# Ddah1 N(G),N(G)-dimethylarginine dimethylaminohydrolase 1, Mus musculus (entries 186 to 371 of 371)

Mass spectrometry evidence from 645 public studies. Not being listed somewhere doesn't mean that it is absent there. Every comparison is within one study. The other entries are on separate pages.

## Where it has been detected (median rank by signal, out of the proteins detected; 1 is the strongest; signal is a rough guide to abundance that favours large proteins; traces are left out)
  tibialis anterior muscle | no. 1500 of 2500 (2 studies, 1200 to 1700)
  forepaw | no. 1800 of 3500 (1 study)
  lung tumor | no. 2200 of 5000 (2 studies, 2000 to 2400)
  CGR8 cells | no. 2400 of 6000 (1 study)
  lens | no. 1700 of 3100 (2 studies, 1500 to 2000)
  gastrocnemius muscle | no. 1900 of 3800 (4 studies, 990 to 2800)
  heart | no. 2200 of 4800 (14 studies, middle half 1900 to 2600)
  cardiomyocytes | no. 2500 of 5800 (2 studies, 2000 to 2900)
  KP-1 cells | no. 2000 of 3600 (1 study)
  colon epithelium (Mus musculus with Citrobacter rodentium) | no. 2700 of 6300 (1 study)
  ML-1 cells | no. 2800 of 7000 (1 study)
  late 1-cell embryo | no. 2400 of 5200 (2 studies, 2400 to 2500)
  late 2-cell embryo | no. 2500 of 5200 (2 studies, 2400 to 2500)
  ovary | no. 2900 of 6900 (2 studies, 2800 to 2900)
  Y1 cells | no. 2000 of 3400 (1 study)
  3T3-L1 adipocytes | no. 1900 of 3000 (1 study)
  MII oocytes | no. 2600 of 5200 (2 studies, 2500 to 2600)
  left ventricle | no. 2500 of 4900 (4 studies, 2200 to 2600)
  B16 cells | no. 2700 of 5600 (1 study)
  round spermatids | no. 2600 of 5200 (1 study)
  C2C12 myotubes | no. 2200 of 3700 (4 studies, 1600 to 3000)
  granulosa cells | no. 2100 of 3200 (1 study)
  right ventricle | no. 2600 of 4900 (3 studies, 2400 to 2600)
  spleen | no. 3300 of 8200 (6 studies, 2600 to 5500)
  muscle-tendon junction | no. 2200 of 3400 (1 study)
  lung adenocarcinoma cells | no. 2800 of 5500 (1 study)
  thoracic aorta | no. 3300 of 7900 (1 study)
  heart left ventricle | no. 2500 of 4200 (1 study)
  adipose tissue | no. 3100 of 6500 (1 study)
  brown adipose tissue | no. 3000 of 6000 (5 studies, 1500 to 3900)
  pancreatic cancer cells | no. 3300 of 7100 (1 study)
  head | no. 3000 of 5800 (1 study)
  muscle stem cells | no. 3300 of 6900 (1 study)
  Pfa1 cells | no. 2500 of 4100 (1 study)
  cancer-associated fibroblasts | no. 3000 of 5500 (1 study)
  small intestine epithelium | no. 2600 of 4200 (2 studies, 2100 to 3100)
  spermatocytes | no. 3300 of 7000 (1 study)
  mini-oocytes | no. 3400 of 6000 (1 study)
  mammary xenograft tumor (Homo sapiens with Mus musculus) | no. 4000 of 8100 (1 study)
  gastruloids | no. 3100 of 5000 (1 study)
  right atrium | no. 3300 of 5500 (1 study)
  left atrium | no. 3400 of 5500 (1 study)
  E0771 cells | no. 3600 of 6000 (1 study)
  CD8+ T cells | no. 4100 of 7700 (1 study)
  thymus | no. 4600 of 7900 (2 studies, 4200 to 5000)
  spinal cord macrophages | no. 5500 of 8400 (1 study)

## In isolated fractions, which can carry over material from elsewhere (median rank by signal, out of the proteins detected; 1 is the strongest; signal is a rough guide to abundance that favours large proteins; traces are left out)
  sciatic nerve, myelin | no. 19 of 1000 (1 study)
  astrocytes, culture medium | no. 52 of 3400 (1 study)
  cortical cultures, culture medium (Mus musculus with Human alphaherpesvirus 1) | no. 91 of 2600 (1 study)
  cortical cultures, culture medium | no. 98 of 2500 (1 study)
  cerebral cortex, cytosol | no. 180 of 8200 (1 study)
  brain microvessels, microvascular fragments | no. 190 of 9100 (1 study)
  hippocampus, cytosol | no. 180 of 7800 (1 study)
  cortical neuron neurites, neurites | no. 160 of 4500 (1 study)
  brain, synaptoneurosomes | no. 220 of 4300 (1 study)
  embryonic fibroblasts, cytoplasm | no. 170 of 2000 (1 study)
  brain and spinal cord, myelin | no. 260 of 4400 (1 study)
  retina outer nuclear layer, outer nuclear layer | no. 220 of 3200 (1 study)
  cortical neuron soma, soma | no. 360 of 5800 (1 study)
  primary hepatocytes, culture medium | no. 260 of 2900 (1 study)
  liver, cytoplasm | no. 420 of 6600 (1 study)
  brain, extracellular vesicles | no. 250 of 2100 (3 studies, 210 to 250)
  kidney, nuclear extract | no. 470 of 7200 (1 study)
  striatum, synaptosomes | no. 490 of 7800 (1 study)
  brain, synaptic vesicles | no. 320 of 3100 (1 study)
  hippocampus, P2 membrane fraction | no. 320 of 2900 (1 study)
  cerebellar neurons, axons | no. 200 of 1100 (1 study)
  inferior colliculus, synaptosome-enriched P2 fraction | no. 420 of 4700 (1 study)
  cerebral cortex, synaptosomes | no. 500 of 6400 (2 studies, 280 to 720)
  cortical neurons, axons | no. 210 of 1100 (1 study)
  cerebral cortex, synaptoneurosomes | no. 480 of 5500 (2 studies, 310 to 640)
  hippocampus, soluble fraction | no. 250 of 1500 (1 study)
  hippocampus, synaptosomes | no. 420 of 3900 (6 studies, 190 to 730)
  hepatocytes, culture medium | no. 250 of 1400 (1 study)
  fibroblasts, culture medium | no. 310 of 1900 (2 studies, 130 to 490)
  frontal cortex, synaptosomes | no. 410 of 3000 (1 study)
  brain, mitochondria | no. 410 of 2700 (2 studies, 370 to 440)
  striatum synaptosomes, synaptosomes | no. 400 of 2500 (1 study)
  retina, membranes | no. 540 of 4200 (1 study)
  synaptosomes | no. 400 of 2300 (2 studies, 380 to 430)
  striatum, crude synaptosomes | no. 240 of 830 (1 study)
  spinal cord, insoluble fraction | no. 550 of 3800 (1 study)
  liver, membranes | no. 550 of 3500 (1 study)
  brain, synaptosomes | no. 400 of 1800 (1 study)
  E0771 LM2 cells, plasma membrane | no. 540 of 3300 (1 study)
  primary myoblasts, cytoplasm | no. 600 of 3800 (1 study)
  hippocampus, FACS-sorted mossy fiber synaptosomes | no. 500 of 2400 (1 study)
  iKras PDAC cells, OOPS organic phase | no. 540 of 2600 (1 study)
  liver, post-nuclear supernatant | no. 660 of 3800 (1 study)
  embryonic fibroblasts, membranes | no. 700 of 3700 (1 study)
  striatum, synaptic membranes | no. 630 of 2400 (1 study)
  cerebellum, synaptic membranes | no. 720 of 3000 (1 study)
  liver, nuclear extract | no. 1100 of 6500 (1 study)
  retina photoreceptor segments, photoreceptor segments | no. 770 of 3000 (1 study)
  lung, nuclear extract | no. 1200 of 7400 (1 study)
  brain, membranes | no. 840 of 3400 (3 studies, 120 to 940)
  gonadal white adipocytes, culture medium | no. 1500 of 6900 (1 study)
  small intestinal epithelial cells, cytosol | no. 1300 of 4900 (1 study)
  C2C12 cells, cytoplasm | no. 1600 of 6900 (1 study)

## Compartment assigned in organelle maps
  actin cytoskeleton | E14TG2a cells
  plasma membrane | cortical neurons
  cytoplasm | liver

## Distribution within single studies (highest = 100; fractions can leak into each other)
  mesangial cells 100, podocytes 14, glomerular endothelial cells 7
  kidney 100, lung 17
  blastocyst 100, morula 39, 8-cell embryo 26, late 1-cell embryo 20, down to 4-cell embryo 19
  BV-2 cells 100, cultured microglia 39, microglia 36
  kidney 100, brain 60, liver 23, gonadal adipose tissue 22, down to stomach 2
  sciatic nerve 100, dorsal spinal cord 29, dorsal root ganglion 27, paw skin 2
  fractions of neural stem cells: cytosol 100, whole 46, nucleus 4

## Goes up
  conditioned medium of lethally irradiated mouse 3T3-J2 fibroblast feeder cells | low-quality vs standard-quality feeder layer, medium at 6 h | 2.6x (n=3)
  secreted proteins in concentrated culture supernatant of mouse 9091 pancreatic cancer cells | trametinib plus nintedanib (7 days) vs untreated | 1.8x (n=3)
  primary B cells from mouse lymph nodes | MYCi361 vs untreated, both activated | 60x (n=3)
  blastocysts from C57BL/6J female x PWK/PhJ male mice, cultured in vitro from 8-cell embryos vs full-grown oocytes of C57BL/6J female mice | blastocyst vs full-grown oocyte | quantified only in Blastocyst (n=2)
  duodenum of adult MCPT5Cre x ST2f/f mast cell ST2 conditional knockout mice | Hpb infection (day 14) vs naive, in mast cell ST2 cKO mice | 2x (n=4)
  mouse E14Tg2a embryonic stem cells | CHIR99021 only (PD0325901 withdrawn) for 1 day vs 2iL | 2x (n=3)
  female 1.8 XX mouse embryonic stem cells | XO vs XX wild type | 2.5x (n=6)
  female 1.8 XX mouse embryonic stem cells | Klhl13 and Dusp9 heterozygous deletion vs XX wild type | 1.8x (n=6)
  46C mouse embryonic stem cells | 2i + LIF medium vs serum + LIF medium | 1.9x (n=2)
  NP-40 soluble fraction of left ventricles of 14-17 week old mice | Rbm20 P635L knock-in vs wild type | 2.1x (n=6)
  NP-40 soluble fraction of left ventricles of 14-17 week old mice | Rbm20 R636Q knock-in vs wild type | 1.8x (n=6)
  inguinal white adipose tissue of adult male C57BL/6J mice | high-fat diet-induced obesity vs chow-fed control | 2.4x (n=5)
  kidney of C57BL/6J mice | 4 weeks vs 1 week of age | 1.7x (n=10)
  whole lenses of postnatal day 30 C57BL/6J mice vs whole lenses of postnatal day 1 C57BL/6J mice | postnatal day 30 vs postnatal day 1, wild type | 1.6x (n=3)
  liver of adult Nr3c1 fl/fl mice | hepatocyte GR knockout vs GFP control, unfed at zeitgeber time 12 | 1.7x (n=6)
  liver of adult Nr3c1 fl/fl mice | hepatocyte GR knockout vs GFP control, fed at zeitgeber time 14 | 1.8x (n=5)
  liver of adult Nr3c1 fl/fl mice | hepatocyte GR knockout vs GFP control, fed at zeitgeber time 18 | 1.6x (n=6)
  mouse lung tumor-derived cells expressing Eml4-Alk variant 3 | lorlatinib vs DMSO | quantified only in V3 lorlatinib (n=4)
  allograft tumors of mouse melanoma cells grown in C57BL/6 mice | Ndufs4 knockout vs non-targeting control | 1.7x (n=4)
  mouse NIH-3T3 fibroblasts | valinomycin vs vehicle | quantified only in Valinomycin (n=3)
  mouse NIH-3T3 fibroblasts | valinomycin with oleic acid vs valinomycin alone | 1.9x (n=3)
  sorted male germ cells from mouse testis | round spermatids vs late diplotene spermatocytes | 1.9x (n=3)
  sciatic nerve of C57BL/6J mice | 14-week-old vs 4-week-old females | 1.6x (n=3)
  ventricular septum of male C57BL/6J mice | old (20 months) vs young (3 months) | 1.6x (n=5)

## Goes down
  CD19+ B cells sorted from lymph nodes of adult C57BL/6 mice | LPS and IL-4 (24 h) vs naive | quantified only in naive (n=3)
  EpCAM+ colonic epithelial cells sorted from distal colon of C57BL/6 mice | C. rodentium-attached vs non-attached cells, CRM12 infection at 6 dpi | 1.3x (n=3)
  mouse embryonic fibroblasts and early iPSC colonies during reprogramming with Yamanaka factors | CYLD-deficient vs wild-type, day 3 of reprogramming | 1.9x (n=3)
  mouse embryonic fibroblasts and early iPSC colonies during reprogramming with Yamanaka factors | CYLD-deficient vs wild-type, day 4 of reprogramming | 3.3x (n=3)
  mouse embryonic stem cells (E14TG2a) differentiated towards epiblast-like cells | 48 h of epiblast-like cell induction vs untreated | 3.4x (n=4)
  mouse embryonic stem cells (E14TG2a) differentiated towards epiblast-like cells | 72 h of epiblast-like cell induction vs untreated | 3.8x (n=4)
  mouse E14Tg2a embryonic stem cells | epiblast-like stem cells (72 h) vs 2iL ground state | 2.4x (n=3)
  mouse E14Tg2a embryonic stem cells | 2iL to serum/LIF for 3 days vs 2iL | 2.1x (n=3)
  mouse E14Tg2a embryonic stem cells | 2iL to serum/LIF for 7 days vs 2iL | 1.5x (n=3)
  epiblast-like cells differentiated for 48 h from mouse J1 embryonic stem cells vs naive mouse J1 embryonic stem cells cultured in 2i/LIF | epiblast-like cells (48 h differentiation) vs naive embryonic stem cells, both wild type | 3.9x (n=3)
  epididymal visceral white adipose tissue of mice | 4 weeks high-fat diet then 4 weeks chow vs 8 weeks regular chow | 8x (n=5)
  mouse embryonic stem cell-derived gastruloids | 48 h vs 0 h | 2.3x (n=3)
  mouse embryonic stem cell-derived gastruloids | 72 h vs 0 h | 2.5x (n=3)
  mouse embryonic stem cell-derived gastruloids | 96 h vs 0 h | 1.8x (n=3)
  mouse embryonic stem cell-derived gastruloids | 120 h vs 0 h | 2x (n=3)
  medium conditioned for 24 h by gonadal white adipose tissue adipocytes from high-fat-diet-fed mice | medium from Atg7 knockout adipocytes vs medium from wild type adipocytes, both on high-fat diet | 7.1x (n=4)
  organotypic hippocampal slice cultures from C57BL/6 mouse pups | Sindbis-eGFP vector (72 h) vs PBS injection | 1.6x (n=6)
  kidney of adult mice | unilateral ureteral obstruction vs sham operation | 3.3x (n=5)
  liver of C57BL/6N-background mice | Apc/Smad4 intestinal cancer cachexia vs wild-type littermates, females | 1.7x (n=2)
  liver of C57BL/6N-background mice | Apc/Smad4 intestinal cancer cachexia vs wild-type littermates, males | 2x (n=2)
  liver of BALB/c nude mice | SEKI melanoma xenograft cachexia vs tumour-free controls, females | 1.7x (n=2)
  liver of BALB/c nude mice | SEKI melanoma xenograft cachexia vs tumour-free controls, males | 1.3x (n=2)
  liver of mice | HPRT1 DsiRNA lipid nanoparticles vs no lipid nanoparticles, wild type | 1.8x (n=3)
  liver of mice | liver-specific Lonp1 knockout vs wild type | 1.7x (n=3)
  liver of adult male CD2F1 mice | C26 tumour-bearing cachexia vs PBS control, both vehicle-treated | 2.1x (n=4)
  liver of mice | long-acting glucagon analogue vs vehicle, wild type on high-fat diet | 2x (n=4)
  lung tissue of mice | bleomycin vs saline, in Vcan heterozygous mice | 2.7x (n=3)
  neural stem cells differentiated in culture from mouse E14 embryonic stem cells | Mettl9 knockout vs wild type | 3.4x (n=3)
  oocytes isolated from mouse ovaries | postnatal day 5 vs day 2 | 3x (n=6)
  primary hepatocytes isolated from liver of adult male C57BL/6NTac mice and 2D-cultured vs liver of adult male C57BL/6NTac mice | 24 h 2D culture of primary hepatocytes vs whole liver | 1.9x (n=8)

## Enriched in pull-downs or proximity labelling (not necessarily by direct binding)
  sciatic nerve axoplasm of mice, pulled down with biotinylated RNA | B2 SINE 5' fragment RNA pull-down vs biotin-only pull-down | 3.2x (n=3)
  sciatic nerve axoplasm of mice, pulled down with biotinylated RNA | B2 SINE 3' fragment RNA pull-down vs biotin-only pull-down | 2.5x (n=3)

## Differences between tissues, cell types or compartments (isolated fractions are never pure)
  Mus musculus | brain capillary fraction vs whole brain lysate | 7.8x lower (n=4)
  Mus musculus | isolated brain endothelial cells vs full brain tissue | 2x lower (n=4)
  Mus musculus synaptic membranes | cerebellum vs hippocampus, males | 2x higher (n=4)
  Mus musculus | secretory progenitors and deep crypt secretory cells vs stem cells | 1.5x higher (n=3)
  Mus musculus | cTECs vs mTECs | 1.7x lower (n=3)
  Mus musculus | distal vs proximal colon epithelium | 3.1x lower (n=4)
  Mus musculus nuclear extract | kidney vs liver, ZT4 | 2.7x higher (n=3)
  Mus musculus nuclear extract | kidney vs liver, ZT7 | 4.8x higher (n=3)
  Mus musculus | abscess vs cortex, 4 days post infection | 2.7x lower (n=3)
  heart tissue of mice | left atrium vs left ventricle | 2.4x lower (n=3)
  Mus musculus | liver vs brain | 1.4x lower (n=2)
  Mus musculus | lung vs kidney | 6.8x lower (n=3)
  Mus musculus nuclear extract | lung vs liver, ZT7 | 1.7x higher (n=3)
  Mus musculus | mesangial cells vs endothelial cells | 13x higher (n=5)
  mouse neural stem cells | nucleus vs whole cell input | 11x lower (n=4)
  mouse neural stem cells | nucleus vs cytosol | 25x lower (n=4)
  Mus musculus | outer nuclear layer vs photoreceptor segments, in control mice | 4.4x higher (n=6)

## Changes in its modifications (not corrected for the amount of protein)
  S33 phosphorylation (Q9CWS0): mouse 3T3-L1 adipocytes differentiated in culture | dexamethasone vs untreated, both unstimulated | 1.6x lower (n=4)
  S33 phosphorylation (Q9CWS0): mouse embryonic stem cells (E14TG2a) differentiated towards epiblast-like cells | 72 h of epiblast-like cell induction vs untreated | 2.9x lower (n=4)
  S33 phosphorylation (Q9CWS0): liver of mice | CIDD-0150612 vs vehicle, both on a high-fat diet with insulin challenge | 1.7x lower (n=9)
  S33 phosphorylation (Q9CWS0): mouse NIH3T3 cell clones stably expressing human Erk1 | day 3 vs day 1 after plating, Erk1 R84H | 2.1x lower (n=3)